Title: F12 (Coagulation factor XII) in Canis lupus [E2R9D2]

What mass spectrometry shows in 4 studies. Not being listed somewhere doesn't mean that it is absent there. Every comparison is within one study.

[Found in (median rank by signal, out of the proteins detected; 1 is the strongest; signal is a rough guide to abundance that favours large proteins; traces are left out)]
- blood plasma | #130 of 220 (1 study)
- cerebrospinal fluid | #320 of 1000 (1 study)
- mammary tumor | #1300 of 2000 (1 study)

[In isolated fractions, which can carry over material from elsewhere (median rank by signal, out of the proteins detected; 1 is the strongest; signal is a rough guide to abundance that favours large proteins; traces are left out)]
- blood serum, depleted of abundant proteins | #93 of 370 (1 study)
- cerebrospinal fluid, depleted of abundant proteins | #310 of 1100 (1 study)

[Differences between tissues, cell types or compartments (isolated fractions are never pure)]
- SEC fraction 3 (EV-enriched) vs intact CSF, in pooled cerebrospinal fluid from dogs: 2.2x lower (n=3)